NADH dehydrogenase [ubiquinone] iron-sulfur protein 4, mitochondrial (NDUFS4) in Canis lupus [A0A5F4D128]

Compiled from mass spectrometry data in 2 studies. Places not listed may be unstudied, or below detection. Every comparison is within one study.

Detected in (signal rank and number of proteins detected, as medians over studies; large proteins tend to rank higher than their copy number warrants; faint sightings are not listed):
- endothelial colony-forming cells — no. 1700 of 7200 (1 study)

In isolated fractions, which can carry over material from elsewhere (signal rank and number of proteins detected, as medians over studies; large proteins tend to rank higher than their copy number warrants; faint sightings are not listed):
- cecum, mucus — no. 730 of 2700 (1 study)
- proximal colon, mucus — no. 920 of 3200 (1 study)